recA – Protein RecA in Helicobacter pylori

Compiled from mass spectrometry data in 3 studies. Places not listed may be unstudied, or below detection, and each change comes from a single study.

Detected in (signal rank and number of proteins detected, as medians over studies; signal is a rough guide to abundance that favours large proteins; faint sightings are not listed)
  cultured cells  rank 140 of 1100 (3 studies, 74 to 180)

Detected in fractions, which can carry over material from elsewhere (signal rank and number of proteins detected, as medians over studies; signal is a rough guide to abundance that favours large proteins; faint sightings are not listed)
  cultured cells, shaving supernatant  rank 160 of 800 (1 study)

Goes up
  trypsin shaving vs no trypsin, 10 min, unfixed cells, in shaving supernatant of live Helicobacter pylori strain J99 cells: 2.1× (n=4)
  trypsin shaving vs no trypsin, 20 min, unfixed cells, in shaving supernatant of live Helicobacter pylori strain J99 cells: 1.9× (n=4)
  trypsin shaving vs no trypsin, 30 min, unfixed cells, in shaving supernatant of live Helicobacter pylori strain J99 cells: 2.1× (n=4)